CHLRE_06g296400v5, Isovaleryl-CoA dehydrogenase, mitochondrial, Chlamydomonas reinhardtii

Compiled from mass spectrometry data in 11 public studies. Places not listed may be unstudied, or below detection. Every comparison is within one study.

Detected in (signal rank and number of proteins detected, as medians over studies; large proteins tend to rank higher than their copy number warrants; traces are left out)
cultured cells  no. 1800 of 3000 (11 studies, middle half 1300 to 2500)

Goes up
very low CO2 (24 h) vs high CO2, in wild type [Chlamydomonas reinhardtii CC-4349 cells grown photoautotrophically]: 2.6x (n=6)
very low CO2 (24 h) vs high CO2, in CP12 deletion mutant [Chlamydomonas reinhardtii CC-4349 cells grown photoautotrophically]: 2.1x (n=6)